== Mouse serum metabolites 24 hours after a single low dose of carbon tetrachloride ==

Mice received olive oil injections three times a week for nearly four weeks. A single intraperitoneal dose of 1% carbon tetrachloride (CCl4) replaced the last injection, and serum was collected 24 hours later. Controls received olive oil throughout. CCl4 is converted by liver CYP2E1 into radicals that cause acute centrilobular hepatocyte necrosis.

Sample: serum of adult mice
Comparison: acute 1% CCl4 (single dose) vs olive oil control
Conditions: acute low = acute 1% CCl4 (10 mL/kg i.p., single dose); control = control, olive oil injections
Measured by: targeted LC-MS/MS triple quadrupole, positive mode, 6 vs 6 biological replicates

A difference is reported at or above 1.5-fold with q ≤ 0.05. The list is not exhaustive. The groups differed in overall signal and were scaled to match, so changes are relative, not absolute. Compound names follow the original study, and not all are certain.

Of 76 compounds compared, 10 were higher and 9 lower in “acute low” than in “control”.

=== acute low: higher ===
name	fold_change
Tryptamine	280x
Taurohyodeoxycholic acid	6.3x
Taurolithocholic acid	6.2x
Glutamic acid	3.5x
Betaine	2.5x
Ornithine	2.2x
Normetanephrine	2.1x
Indolepyruvic acid	1.9x
CAR 16:0	1.6x
Indole-3-acetic acid	1.6x

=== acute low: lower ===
name	fold_change
Hypoxanthine	55x
Inosine	12x
Arginine	9x
Adenosine	5.5x
Biotin	2.4x
3-Phenylpropionylglycine	2.1x
CAR 6:0	2x
Indole-3-propionic acid	1.9x
Cysteic acid	1.8x

Taurine-conjugated bile acids rise about sixfold, as expected when injured liver clears bile acids less well. Arginine falls about ninefold, with ornithine and glutamate up, consistent with arginase leaking from damaged hepatocytes. Tryptamine is near its detection limit in controls, so its fold change is only approximate.